Drosophila melanogaster twin, poly(A)-specific ribonuclease

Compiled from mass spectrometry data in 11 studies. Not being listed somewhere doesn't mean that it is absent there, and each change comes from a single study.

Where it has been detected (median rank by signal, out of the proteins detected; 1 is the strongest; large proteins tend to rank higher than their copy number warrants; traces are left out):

* prepupa [no. 1700 of 6900 (1 study)]
* embryo [no. 870 of 1600 (1 study)]
* S2R+ cells [no. 1500 of 4200 (1 study)]
* testis [no. 2000 of 5700 (1 study)]
* head [no. 2500 of 5300 (3 studies, 2000 to 3000)]
* larva [no. 2600 of 5100 (2 studies, 2100 to 3100)]

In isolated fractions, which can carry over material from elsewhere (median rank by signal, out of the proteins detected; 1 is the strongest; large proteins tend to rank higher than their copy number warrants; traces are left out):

* embryo, nucleus [no. 750 of 3600 (1 study)]

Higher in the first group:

* P. entomophila infection (16 h) vs uninfected — dissected guts of adult female Drosophila melanogaster — 2.1× (n=5)

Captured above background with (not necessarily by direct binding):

* UV crosslinked vs non-crosslinked — oligo-dT polyA+ RNA pull-downs from Drosophila S2 cells — 5.4× (n=3)
* formaldehyde crosslinked vs non-crosslinked — oligo-dT polyA+ RNA pull-downs from Drosophila S2 cells — 4.7× (n=3)